Title: Phosphoproteome of human 5637 bladder cancer cells under combined hypoxia and glucose deprivation versus normoxia with glucose [1-86 of 1386]

5637 is a human urinary bladder carcinoma cell line. Here the cells were grown either under low oxygen without glucose, which mimics poorly vascularised tumour niches, or under normal oxygen with glucose. Phosphopeptides were enriched from whole-cell digests and quantified label-free, so each row is a single phosphorylated residue. In this model, the study reports that such stress drives cells into a reversible quiescent, more invasive state.

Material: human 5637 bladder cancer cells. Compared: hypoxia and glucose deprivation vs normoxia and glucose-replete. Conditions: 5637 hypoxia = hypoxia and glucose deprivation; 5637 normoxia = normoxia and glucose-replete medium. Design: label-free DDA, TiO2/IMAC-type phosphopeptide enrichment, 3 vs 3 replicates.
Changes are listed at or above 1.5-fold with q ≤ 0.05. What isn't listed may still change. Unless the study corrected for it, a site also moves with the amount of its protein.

Of 7218 phosphorylation sites tested, 507 were higher and 879 lower in “5637 hypoxia” than in “5637 normoxia”.

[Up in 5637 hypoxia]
{"Gene": "NDRG1", "Residue": "T328", "Protein id": "Q92597", "Name": "Protein NDRG1", "Factor": "28x", "Consistent replicates": "3/3", "q": 0.0005}
{"Gene": "UBR4", "Residue": "S2718", "Protein id": "Q5T4S7", "Name": "E3 ubiquitin-protein ligase UBR4", "Factor": "28x", "Consistent replicates": "2/2", "q": 0.004}
{"Gene": "MISP", "Residue": "S543", "Protein id": "Q8IVT2", "Name": "Mitotic interactor and substrate of PLK1", "Factor": "23x", "Consistent replicates": "3/3", "q": 0.001}
{"Gene": "STIM1", "Residue": "S257", "Protein id": "Q13586", "Name": "Stromal interaction molecule 1", "Factor": "21x", "Consistent replicates": "3/3", "q": 0.0006}
{"Gene": "NDRG1", "Residue": "S330", "Protein id": "Q92597", "Name": "Protein NDRG1", "Factor": "20x", "Consistent replicates": "3/3", "q": 0.0001}
{"Gene": "NDRG1", "Residue": "T366", "Protein id": "Q92597", "Name": "Protein NDRG1", "Factor": "16x", "Consistent replicates": "3/3", "q": 0.0004}
{"Gene": "DFFA", "Residue": "S28", "Protein id": "O00273", "Name": "DNA fragmentation factor subunit alpha", "Factor": "15x", "Consistent replicates": "3/3", "q": 0.003}
{"Gene": "ERRFI1", "Residue": "S334", "Protein id": "Q9UJM3", "Name": "ERBB receptor feedback inhibitor 1", "Factor": "14x", "Consistent replicates": "3/3", "q": 0.0006}
{"Gene": "ERRFI1", "Residue": "S330", "Protein id": "Q9UJM3", "Name": "ERBB receptor feedback inhibitor 1", "Factor": "14x", "Consistent replicates": "3/3", "q": 0.0006}
{"Gene": "ERRFI1", "Residue": "T332", "Protein id": "Q9UJM3", "Name": "ERBB receptor feedback inhibitor 1", "Factor": "14x", "Consistent replicates": "3/3", "q": 0.0006}
{"Gene": "STIM1", "Residue": "S521", "Protein id": "Q13586", "Name": "Stromal interaction molecule 1", "Factor": "13x", "Consistent replicates": "3/3", "q": 0.006}
{"Gene": "PRKAB2", "Residue": "S108", "Protein id": "O43741", "Name": "5'-AMP-activated protein kinase subunit beta-2", "Factor": "9.6x", "Consistent replicates": "3/3", "q": 0.002}
{"Gene": "PRKAB1", "Residue": "S108", "Protein id": "Q9Y478", "Name": "5'-AMP-activated protein kinase subunit beta-1", "Factor": "8.9x", "Consistent replicates": "3/3", "q": 0.0009}
{"Gene": "AHNAK", "Residue": "S5762", "Protein id": "Q09666", "Name": "Neuroblast differentiation-associated protein AHNAK", "Factor": "8.4x", "Consistent replicates": "3/3", "q": 0.03}
{"Gene": "POM121C/POM121", "Residue": "S358", "Protein id": "A8CG34", "Name": "Nuclear envelope pore membrane protein POM 121C", "Factor": "8.3x", "Consistent replicates": "2/2", "q": 0.005}
{"Gene": "TOMM22", "Residue": "S15", "Protein id": "Q9NS69", "Name": "Mitochondrial import receptor subunit TOM22 homolog", "Factor": "8.1x", "Consistent replicates": "3/3", "q": 0.0002}
{"Gene": "AAK1", "Residue": "S637", "Protein id": "Q2M2I8", "Name": "AP2-associated protein kinase 1", "Factor": "8.1x", "Consistent replicates": "3/3", "q": 0.01}
{"Gene": "TOMM20", "Residue": "S138", "Protein id": "Q15388", "Name": "Mitochondrial import receptor subunit TOM20 homolog", "Factor": "7.2x", "Consistent replicates": "3/3", "q": 0.007}
{"Gene": "DBN1", "Residue": "S7", "Protein id": "Q16643", "Name": "Drebrin", "Factor": "7.1x", "Consistent replicates": "3/3", "q": 0.0006}
{"Gene": "PLEC", "Residue": "S1047", "Protein id": "Q15149", "Name": "Plectin", "Factor": "6.6x", "Consistent replicates": "3/3", "q": 0.0006}
{"Gene": "ITGB4", "Residue": "S1485", "Protein id": "P16144", "Name": "Integrin beta-4", "Factor": "6.5x", "Consistent replicates": "3/3", "q": 0.007}
{"Gene": "MAP4K4", "Residue": "S855", "Protein id": "O95819", "Name": "Mitogen-activated protein kinase kinase kinase kinase 4", "Factor": "6.4x", "Consistent replicates": "3/3", "q": 0.006}
{"Gene": "PLEC", "Residue": "S4622", "Protein id": "Q15149", "Name": "Plectin", "Factor": "6.3x", "Consistent replicates": "3/3", "q": 0.001}
{"Gene": "ACACA", "Residue": "S80", "Protein id": "Q13085", "Name": "Acetyl-CoA carboxylase 1", "Factor": "6.2x", "Consistent replicates": "2/2", "q": 0.004}
{"Gene": "JUN", "Residue": "S63", "Protein id": "P05412", "Name": "Transcription factor Jun", "Factor": "6.2x", "Consistent replicates": "3/3", "q": 0.003}
{"Gene": "PKP2", "Residue": "S197", "Protein id": "Q99959", "Name": "Plakophilin-2", "Factor": "6.1x", "Consistent replicates": "3/3", "q": 0.003}
{"Gene": "SOX9", "Residue": "T236", "Protein id": "P48436", "Name": "Transcription factor SOX-9", "Factor": "6.1x", "Consistent replicates": "3/3", "q": 0.004}
{"Gene": "SOX9", "Residue": "S223", "Protein id": "P48436", "Name": "Transcription factor SOX-9", "Factor": "6.1x", "Consistent replicates": "3/3", "q": 0.004}
{"Gene": "OSBP", "Residue": "S379", "Protein id": "P22059", "Name": "Oxysterol-binding protein 1", "Factor": "6.1x", "Consistent replicates": "3/3", "q": 0.003}

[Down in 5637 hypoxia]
{"Gene": "RPS6", "Residue": "S236", "Protein id": "P62753", "Protein": "Small ribosomal subunit protein eS6", "Factor": "36x", "Consistent replicates": "3/3", "q": 0.0004}
{"Gene": "RPS6", "Residue": "S235", "Protein id": "P62753", "Protein": "Small ribosomal subunit protein eS6", "Factor": "34x", "Consistent replicates": "3/3", "q": 0.0002}
{"Gene": "H1-4", "Residue": "T18", "Protein id": "P10412", "Protein": "Histone H1.4", "Factor": "19x", "Consistent replicates": "3/3", "q": 0.008}
{"Gene": "HNRNPA2B1", "Residue": "S259", "Protein id": "P22626", "Protein": "Heterogeneous nuclear ribonucleoproteins A2/B1", "Factor": "18x", "Consistent replicates": "2/2", "q": 0.003}
{"Gene": "RPS6", "Residue": "S240", "Protein id": "P62753", "Protein": "Small ribosomal subunit protein eS6", "Factor": "18x", "Consistent replicates": "3/3", "q": 0.0005}
{"Gene": "SPTBN1", "Residue": "S2169", "Protein id": "Q01082", "Protein": "Spectrin beta chain, non-erythrocytic 1", "Factor": "10x", "Consistent replicates": "3/3", "q": 0.0006}
{"Gene": "TMEM132A", "Residue": "S529", "Protein id": "Q24JP5", "Protein": "Transmembrane protein 132A", "Factor": "10x", "Consistent replicates": "2/2", "q": 0.003}
{"Gene": "LARP1", "Residue": "T788", "Protein id": "Q6PKG0", "Protein": "La-related protein 1", "Factor": "8.5x", "Consistent replicates": "3/3", "q": 0.0005}
{"Gene": "LMNB1", "Residue": "S23", "Protein id": "P20700", "Protein": "Lamin-B1", "Factor": "7.2x", "Consistent replicates": "2/2", "q": 0.003}
{"Gene": "MTA1", "Residue": "S576", "Protein id": "Q13330", "Protein": "Metastasis-associated protein MTA1", "Factor": "6.6x", "Consistent replicates": "3/3", "q": 0.003}
{"Gene": "CAD", "Residue": "S1859", "Protein id": "P27708", "Protein": "Multifunctional protein CAD", "Factor": "6.5x", "Consistent replicates": "3/3", "q": 0.0009}
{"Gene": "HMGCS1", "Residue": "S495", "Protein id": "Q01581", "Protein": "Hydroxymethylglutaryl-CoA synthase, cytoplasmic", "Factor": "6.5x", "Consistent replicates": "3/3", "q": 0.008}
{"Gene": "LMNB2", "Residue": "S37", "Protein id": "Q03252", "Protein": "Lamin-B2", "Factor": "6.3x", "Consistent replicates": "3/3", "q": 0.001}
{"Gene": "MARCKS", "Residue": "S167", "Protein id": "P29966", "Protein": "Myristoylated alanine-rich C-kinase substrate", "Factor": "6x", "Consistent replicates": "3/3", "q": 0.002}
{"Gene": "PLXDC2", "Residue": "S506", "Protein id": "Q6UX71", "Protein": "Plexin domain-containing protein 2", "Factor": "5.9x", "Consistent replicates": "3/3", "q": 0.001}
{"Gene": "NCL", "Residue": "T76", "Protein id": "P19338", "Protein": "Nucleolin", "Factor": "5.6x", "Consistent replicates": "2/2", "q": 0.003}
{"Gene": "MYBBP1A", "Residue": "S1308", "Protein id": "Q9BQG0", "Protein": "Myb-binding protein 1A", "Factor": "5.6x", "Consistent replicates": "2/2", "q": 0.005}
{"Gene": "EIF4B", "Residue": "S406", "Protein id": "P23588", "Protein": "Eukaryotic translation initiation factor 4B", "Factor": "5.6x", "Consistent replicates": "3/3", "q": 0.0005}
{"Gene": "SRRM2", "Residue": "S424", "Protein id": "Q9UQ35", "Protein": "Serine/arginine repetitive matrix protein 2", "Factor": "5.5x", "Consistent replicates": "3/3", "q": 0.006}
{"Gene": "VWA7", "Residue": "S461", "Protein id": "Q9Y334", "Protein": "von Willebrand factor A domain-containing protein 7", "Factor": "5.5x", "Consistent replicates": "3/3", "q": 0.02}
{"Gene": "ZYX", "Residue": "S281", "Protein id": "Q15942", "Protein": "Zyxin", "Factor": "5.5x", "Consistent replicates": "3/3", "q": 0.003}
{"Gene": "ITPRID2", "Residue": "S92", "Protein id": "P28290", "Protein": "Protein ITPRID2", "Factor": "5.3x", "Consistent replicates": "3/3", "q": 0.006}
{"Gene": "ITGB4", "Residue": "T1496", "Protein id": "P16144", "Protein": "Integrin beta-4", "Factor": "5.2x", "Consistent replicates": "2/2", "q": 0.01}
{"Gene": "AHNAK", "Residue": "S135", "Protein id": "Q09666", "Protein": "Neuroblast differentiation-associated protein AHNAK", "Factor": "5.2x", "Consistent replicates": "3/3", "q": 0.03}
{"Gene": "DNMT1", "Residue": "S127", "Protein id": "P26358", "Protein": "DNA (cytosine-5)-methyltransferase 1", "Factor": "5.2x", "Consistent replicates": "2/2", "q": 0.007}
{"Gene": "MARCKS", "Residue": "S135", "Protein id": "P29966", "Protein": "Myristoylated alanine-rich C-kinase substrate", "Factor": "5.1x", "Consistent replicates": "3/3", "q": 0.0006}
{"Gene": "RSL1D1", "Residue": "T465", "Protein id": "O76021", "Protein": "Ribosomal L1 domain-containing protein 1", "Factor": "5.1x", "Consistent replicates": "3/3", "q": 0.006}
{"Gene": "PAICS", "Residue": "S27", "Protein id": "P22234", "Protein": "Bifunctional phosphoribosylaminoimidazole carboxylase/phosphoribosylaminoimidazole succinocarboxamide synthetase", "Factor": "4.8x", "Consistent replicates": "3/3", "q": 0.008}

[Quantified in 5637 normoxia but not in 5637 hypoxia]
{"Gene name": "SRRM1", "Site": "S685", "Accession": "Q8IYB3", "Protein name": "Serine/arginine repetitive matrix protein 1", "Replicates detected": "3/3"}
{"Gene name": "PALLD", "Site": "S1104", "Accession": "Q8WX93", "Protein name": "Palladin", "Replicates detected": "3/3"}
{"Gene name": "PALLD", "Site": "S1101", "Accession": "Q8WX93", "Protein name": "Palladin", "Replicates detected": "3/3"}
{"Gene name": "CEP170", "Site": "S881", "Accession": "Q5SW79", "Protein name": "Centrosomal protein of 170 kDa", "Replicates detected": "3/3"}
{"Gene name": "CEP170", "Site": "S886 and/or S887", "Accession": "Q5SW79", "Protein name": "Centrosomal protein of 170 kDa", "Replicates detected": "3/3"}
{"Gene name": "CEP170", "Site": "S879", "Accession": "Q5SW79", "Protein name": "Centrosomal protein of 170 kDa", "Replicates detected": "3/3"}
{"Gene name": "TTC1", "Site": "S67", "Accession": "Q99614", "Protein name": "Tetratricopeptide repeat protein 1", "Replicates detected": "3/3"}
{"Gene name": "DSN1", "Site": "S58", "Accession": "Q9H410", "Protein name": "Kinetochore-associated protein DSN1 homolog", "Replicates detected": "3/3"}
{"Gene name": "ARFGEF2", "Site": "T244", "Accession": "Q9Y6D5", "Protein name": "Brefeldin A-inhibited guanine nucleotide-exchange protein 2", "Replicates detected": "3/3"}
{"Gene name": "ABI2", "Site": "S196", "Accession": "Q9NYB9", "Protein name": "Abl interactor 2", "Replicates detected": "3/3"}
{"Gene name": "CLIP1", "Site": "S147", "Accession": "P30622", "Protein name": "CAP-Gly domain-containing linker protein 1", "Replicates detected": "3/3"}
{"Gene name": "HMGA1", "Site": "S103", "Accession": "P17096", "Protein name": "High mobility group protein HMG-I/HMG-Y", "Replicates detected": "3/3"}
{"Gene name": "RPS6", "Site": "S244", "Accession": "P62753", "Protein name": "Small ribosomal subunit protein eS6", "Replicates detected": "3/3"}
{"Gene name": "TSSC4", "Site": "S132", "Accession": "Q9Y5U2", "Protein name": "U5 small nuclear ribonucleoprotein TSSC4", "Replicates detected": "3/3"}
{"Gene name": "UBAP2L", "Site": "S454", "Accession": "Q14157", "Protein name": "Ubiquitin-associated protein 2-like", "Replicates detected": "3/3"}
{"Gene name": "CCDC86", "Site": "S69", "Accession": "Q9H6F5", "Protein name": "Coiled-coil domain-containing protein 86", "Replicates detected": "3/3"}
{"Gene name": "CCDC86", "Site": "S66", "Accession": "Q9H6F5", "Protein name": "Coiled-coil domain-containing protein 86", "Replicates detected": "3/3"}
{"Gene name": "CDC42EP4", "Site": "S292", "Accession": "Q9H3Q1", "Protein name": "Cdc42 effector protein 4", "Replicates detected": "3/3"}
{"Gene name": "HNRNPK", "Site": "S116", "Accession": "P61978", "Protein name": "Heterogeneous nuclear ribonucleoprotein K", "Replicates detected": "3/3"}
{"Gene name": "SPAG9", "Site": "S185", "Accession": "O60271", "Protein name": "C-Jun-amino-terminal kinase-interacting protein 4", "Replicates detected": "3/3"}
{"Gene name": "PPP1R14B", "Site": "S32", "Accession": "Q96C90", "Protein name": "Protein phosphatase 1 regulatory subunit 14B", "Replicates detected": "3/3"}
{"Gene name": "DSN1", "Site": "S81", "Accession": "Q9H410", "Protein name": "Kinetochore-associated protein DSN1 homolog", "Replicates detected": "3/3"}
{"Gene name": "TRIP12", "Site": "S100", "Accession": "Q14669", "Protein name": "E3 ubiquitin-protein ligase TRIP12", "Replicates detected": "3/3"}
{"Gene name": "LMNA", "Site": "S628", "Accession": "P02545", "Protein name": "Prelamin-A/C", "Replicates detected": "3/3"}
{"Gene name": "RRP1B", "Site": "S513", "Accession": "Q14684", "Protein name": "Ribosomal RNA processing protein 1 homolog B", "Replicates detected": "3/3"}
{"Gene name": "RREB1", "Site": "S1219", "Accession": "Q92766", "Protein name": "Ras-responsive element-binding protein 1", "Replicates detected": "3/3"}
{"Gene name": "RREB1", "Site": "S1225", "Accession": "Q92766", "Protein name": "Ras-responsive element-binding protein 1", "Replicates detected": "3/3"}
{"Gene name": "LMO7", "Site": "S960", "Accession": "Q8WWI1", "Protein name": "LIM domain only protein 7", "Replicates detected": "3/3"}
{"Gene name": "MAP7D1", "Site": "T118", "Accession": "Q3KQU3", "Protein name": "MAP7 domain-containing protein 1", "Replicates detected": "3/3"}

Several mTORC1 readouts drop sharply, including ribosomal protein S6 at S235, S236 and S240, LARP1 and EIF4B, which fits halted growth signalling. Energy-stress sites rise: the AMPK beta subunits at S108 and acetyl-CoA carboxylase 1 at S80, a classic AMPK target. NDRG1 is strongly induced by hypoxia, so the rise at its T328, S330 and T366 sites may partly reflect more of the protein rather than more phosphorylation per molecule.